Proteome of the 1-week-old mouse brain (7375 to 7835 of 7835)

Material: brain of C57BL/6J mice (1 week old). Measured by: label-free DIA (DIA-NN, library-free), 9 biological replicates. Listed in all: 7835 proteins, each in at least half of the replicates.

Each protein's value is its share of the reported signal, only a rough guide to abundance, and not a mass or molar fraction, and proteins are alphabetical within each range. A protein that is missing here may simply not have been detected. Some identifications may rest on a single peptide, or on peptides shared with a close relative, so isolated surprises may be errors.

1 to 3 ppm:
  5430403G16Rik
  Abca7
  Abcd4
  Abcg1
  Abhd2
  Abl1
  Accs
  Acvr2a
  Adgre5
  Aifm3
  Amot
  Ankrd29
  Ankrd52
  Antxr1
  Ap5m1
  Ap5z1
  Apbb1ip
  Apobec3
  Aptx
  Arel1
  Arfrp1
  Arl6ip4
  Armcx4
  Asb10
  Asf1b
  Asphd1
  Atm
  Atp7a
  Bbs5
  Bivm
  Bmper
  Borcs6
  Brf1
  Bud23
  C1qa
  C6
  Cacul1
  Camk1g
  Casp1
  Ccdc149
  Ccdc32
  Ccnd1
  Ccndbp1
  Ccnl1
  Cep68
  Chd1
  Chd6
  Chpf2
  Chrm3
  Cldn12
  Cluap1
  Cplx3
  Cpne9
  Cpxcr1
  Crls1
  Crtc3
  Cry1/Cry2
  Crybg2
  Cyb5d2
  Cyp2j9
  Cyp4f14
  Dalrd3
  Ddx51
  Ddx52
  Ddx59
  Dennd6a
  Dgcr2
  Dlc1
  Dpagt1
  Dpcd
  Dph7
  Draxin
  Dus2
  Dusp12
  Dzip3
  Edem2
  Edrf1
  Efna5
  Eif4e3
  Emsy
  Epc1
  Epc2
  Esf1
  Esrra
  Fam118a
  Fam118b
  Fam163b
  Fbln2
  Fbxo28
  Fbxw17
  Fez2
  Fhip2b
  Flywch2
  Foxo3
  Fras1
  Fstl1
  Fundc1
  Galnt13
  Galnt14
  Galt
  Ghdc
  Gins3
  Glra1
  Gm50478
  Gm55359
  Gpatch2
  Gpatch4
  Gpr155
  Grin2a
  Grk5
  Gskip
  Gtf2h2
  Gxylt1
  Hdac10
  Hells
  Helz
  Hmces
  Hnf1a
  Ift81
  Ift88
  Il12b
  Ilrun
  Ing1
  Ino80c
  Inpp4b
  Inpp5e
  Ireb2
  Irs2
  Itfg2
  Itga4
  Itpkc
  Jph3
  Jund
  Kat6a
  Kcnab1
  Kcnc3
  Kdm1b
  Kdm4b
  Klf13
  Klhl25
  Knop1
  Krit1
  Kxd1
  Leng8
  Lgi3
  Lhfpl2
  Lifr
  Litaf
  Lmo3
  Lpcat2
  Lratd2
  Lrfn2
  Lrp4
  Lrrc1
  Lsm11
  Lurap1
  Lypd6b
  Lyrm9
  Lyst
  Lztr1
  Map3k11
  Map4k2
  Map6d1
  Mast3
  Med20
  Med31
  Med6
  Megf8
  Mettl15
  Mex3d
  Mlh1
  Mphosph6
  Mphosph8
  Mrpl51
  Mrpl52
  Mrtfa
  Mtcl1
  Mthfd2l
  Nav2
  Nedd1
  Nfatc2ip
  Nfx1
  Nfya
  Nme4
  Noc2l
  Noc3l
  Nol11
  Nos1ap
  Nos3
  Notch2
  Notch3
  Npr3
  Npy
  Nrbf2
  Nsmce1
  Nsmce3
  Nsrp1
  Nt5c1a
  Ntaq1
  Nudt18
  Osbp2
  Otud7a
  Paat
  Panx2
  Parp2
  Patz1
  Pax7
  Pcgf2
  Pcnx3
  Pde4a
  Pex12
  Pfkfb1
  Phc3
  Phf23
  Phlda1
  Phlpp2
  Pias4
  Pign
  Pik3c2a
  Pknox1
  Plcxd2
  Plekhh2
  Plekhj1
  Plekhm2
  Pllp
  Plxnb3
  Pole
  Polr1b
  Polr1g
  Polr3e
  Pomk
  Pot1
  Ppip5k1
  Ppp4r3b
  Ppp4r4
  Prkd3
  Prom1
  Proser1
  Pxmp2
  Uncharacterized protein C9orf40 homolog (Q8VCE4)
  Rasa4
  Raver2
  Rb1
  Rbl2
  Rbm38
  Rc3h1
  Rcan3
  Rell1
  Rgcc
  Rgs14
  Ric1
  Rif1
  Rint1
  Rit1
  Rlig1
  Rlim
  Rnf146
  Rrp7a
  Rsbn1l
  Rtkn
  Rwdd2a
  Saysd1
  Scn1b
  Scnm1
  Scube1
  Sdhaf4
  Sdk1
  Secisbp2l
  Sema6a
  Serac1
  Setd1b
  Setx
  Sft2d1
  Sh2b2
  Siglec1
  Sik2
  Slbp
  Slc15a4
  Slc22a4
  Slc24a3
  Slc25a19
  Slc25a30
  Slc25a33
  Slc2a6
  Slc30a10
  Slc35b1
  Slc36a1
  Slc66a2
  Slc7a6
  Slfn9
  Slit2
  Slitrk2
  Slx9
  Smad3
  Smc5
  Smc6
  Smim14
  Sox6
  Sp1
  Spata2
  Spg11
  Sphk1
  Spred1
  Spred3
  Spry3
  Ss18
  Ssh1
  Ssna1
  Stard3
  Stx2
  Sufu
  Sulf2
  Supt20h
  Szt2
  Taf10
  Taf2
  Taf5
  Tango6
  Tas2r123
  TCAIM
  Tdp2
  Tekt4
  Tlk2
  Tmem143
  Tmem151a
  Tmem176b
  Tmem198b
  Tmem231
  Tmem237
  Tmem266
  Tmem267
  Tmem68
  Tnfaip1
  Tnk2
  Tnrc6a
  Tnrc6c
  Tpbgl
  Tprn
  Trav14d-1
  Trim26
  Trim35
  Tti1
  Tubg2
  Tubgcp4
  Txndc16
  Tyk2
  Tyro3
  Ube2e2
  Unkl
  Urb1
  Usb1
  Usp16
  Usp20
  Usp31
  Usp35
  Usp6nl
  Utp23
  Utp25
  Vangl1
  Vcpkmt
  Vma12
  Vwa1
  Wdr46
  Wdr73
  Wdr83
  Wdsub1
  Wsb2
  Xk
  Zfand3
  Zfp606
  Zfp62
  Zfp871
  Zfyve26
  Znf365
  Znf771
  Zrsr2

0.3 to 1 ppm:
  1700010I14Rik
  Apc2
  Arid4a
  Arid4b
  Arsk
  Asb3
  Bap1
  Borcs8
  Calca
  Casp9
  Ccnl2
  Cep120
  Cep250
  Chfr
  Chrm2
  Cmtm7
  Cxxc5
  Dhx40
  Dlg5
  Eapp
  Eeig1
  Elfn1
  Emilin1
  Emx1
  Fam20c
  Fam217b
  Fam50b
  Fbxl4
  Frmpd1
  Gm11639
  Gstcd
  Gtpbp2
  Gtpbp3
  Heatr5a
  Ica1l
  Igf1
  Itgam
  Kcnj4
  Med7
  Mllt3
  Ncapg2
  Nhs
  Nme6
  Orc4
  Osbpl7
  Oxt
  Pcdhgc5
  Pfkfb3
  Pigbos1
  Plat
  Prr14
  UPF0711 protein C18orf21 homolog (Q5XFZ0)
  Rc3h2
  Rft1
  Rfx5
  Rgl1
  Rgs9
  Rybp
  Sema3e
  Sharpin
  Slc10a4
  Slc16a2
  Stxbp4
  Supt3
  Tepsin
  Tfdp1
  Tfpt
  Thsd4
  Tmem175
  Tmem208
  Trak2
  Trpc4ap
  Tysnd1
  Yaf2
  Ybx2
  Zfp36l2
  Zfp644
  Znf280d

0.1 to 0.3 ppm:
  Atg13
  Clock
  Enho
  Nopchap1
  Traf4
  Znf281
  Znf654